== ESYT1 (Extended synaptotagmin 1) in Sus scrofa ==

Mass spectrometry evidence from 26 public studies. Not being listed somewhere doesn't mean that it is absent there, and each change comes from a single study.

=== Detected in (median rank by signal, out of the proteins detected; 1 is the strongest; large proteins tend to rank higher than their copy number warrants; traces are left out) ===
- anterior pituitary cells	rank 250 of 6400 (1 study)
- peripheral blood mononuclear cells	rank 260 of 2800 (1 study)
- pancreatic ductal organoids	rank 480 of 8300 (1 study)
- granulosa cells	rank 460 of 3700 (2 studies, 340 to 570)
- lung lower lobe	rank 440 of 3200 (1 study)
- lung upper lobe	rank 430 of 2900 (1 study)
- endometrium	rank 620 of 5100 (1 study)
- airway leukocytes	rank 530 of 2400 (1 study)
- lung	rank 730 of 4600 (1 study)
- proximal colon	rank 640 of 3500 (1 study)
- lung	rank 710 of 4200 (2 studies, 470 to 960)
- breast	rank 570 of 2200 (1 study)
- left ventricle	rank 880 of 5000 (1 study)
- right ventricle	rank 950 of 5000 (1 study)
- left atrium	rank 1000 of 5200 (1 study)
- right atrium	rank 1000 of 5200 (1 study)
- glomerulus	rank 560 of 1400 (1 study)
- cecum	rank 1100 of 3500 (1 study)
- heart	rank 680 of 1400 (1 study)
- distal colon	rank 1100 of 3200 (1 study)
- longissimus dorsi muscle	rank 1500 of 5100 (1 study)
- pancreas	rank 1700 of 6500 (2 studies, 1600 to 1700)
- jejunum (Sus scrofa domesticus with Porcine epidemic diarrhea virus)	rank 750 of 1300 (1 study)
- kidney	rank 1300 of 3300 (1 study)
- jejunum	rank 840 of 1300 (1 study)
- duodenum	rank 1500 of 3500 (1 study)
- heart left ventricle	rank 1600 of 3500 (1 study)
- ileum	rank 1500 of 3300 (1 study)
- heart	rank 1500 of 2400 (1 study)
- liver	rank 2300 of 5600 (1 study)
- stomach pylorus	rank 1800 of 3000 (1 study)
- jejunum	rank 1900 of 3500 (1 study)
- caudate nucleus	rank 2400 of 5100 (1 study)
- cerebral cortex	rank 2300 of 4600 (1 study)

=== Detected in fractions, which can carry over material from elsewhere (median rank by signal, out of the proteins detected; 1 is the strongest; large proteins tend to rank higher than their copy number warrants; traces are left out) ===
- breast, decellularized extracellular matrix	rank 280 of 1300 (1 study)
- gastric parietal cells, stimulation-associated vesicles	rank 700 of 2400 (1 study)

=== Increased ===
- Duchenne muscular dystrophy model (DMD exon 52 deletion) vs wild type [skeletal muscle (tibialis cranialis) of 3.5-month-old pigs]: 4.9x (n=3)